# Arabidopsis thaliana FH (Frataxin, mitochondrial) [Q9ZR07]

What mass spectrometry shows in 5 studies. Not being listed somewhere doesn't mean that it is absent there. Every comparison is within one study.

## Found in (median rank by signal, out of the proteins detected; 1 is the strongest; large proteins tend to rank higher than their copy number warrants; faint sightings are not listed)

whole plant — #2900 of 8500 (2 studies, 2700 to 3000)
cell suspension culture — #3200 of 4800 (1 study)

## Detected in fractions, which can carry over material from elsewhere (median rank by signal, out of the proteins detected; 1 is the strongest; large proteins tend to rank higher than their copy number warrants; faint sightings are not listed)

cell suspension culture, soluble fraction — #1100 of 6000 (1 study)

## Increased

carbon starvation vs control with carbon, in Arabidopsis thaliana Col-0 plants: 1.7-fold (n=4)
carbon starvation vs control with carbon, in atg5 knockout, in Arabidopsis thaliana plants: 1.7-fold (n=4)
carbon starvation vs control with carbon, in atg8 nine-gene mutant, in Arabidopsis thaliana plants: 1.9-fold (n=4)

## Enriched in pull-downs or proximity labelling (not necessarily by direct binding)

MTF BirA mitochondrial pull-down vs wild-type control pull-down, in streptavidin pull-downs of mitochondria from Arabidopsis thaliana root cell cultures: 3.7-fold (n=3)
mRACE pull-down of MTF-labelled mitochondria vs wild-type negative control, root cultures, in mRACE affinity purifications from Arabidopsis thaliana root cultures: 3.7-fold (n=3)